Leucine-rich repeat-containing protein 31 (LRRC31) in Homo sapiens

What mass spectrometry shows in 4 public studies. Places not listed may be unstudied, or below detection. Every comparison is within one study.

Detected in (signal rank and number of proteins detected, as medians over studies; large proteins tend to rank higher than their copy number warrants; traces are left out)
jejunal enterocytes; no. 1900 of 6200 (1 study)
jejunal mucosa; no. 2300 of 6400 (1 study)

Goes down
tamoxifen-resistant (TAMR) vs parental, both serum-starved and unstimulated [human MCF7 breast cancer cells]: quantified only in parental 0 min (n=3)
IFN-γ (48 h) vs no IFN-γ, both with PTP4A1 siRNA [human NCI-H1944 lung adenocarcinoma cells]: 1.3x (n=3)
reconditioning with whole blood vs decellularized [tissue-engineered human veins]: 1.3x (n=15)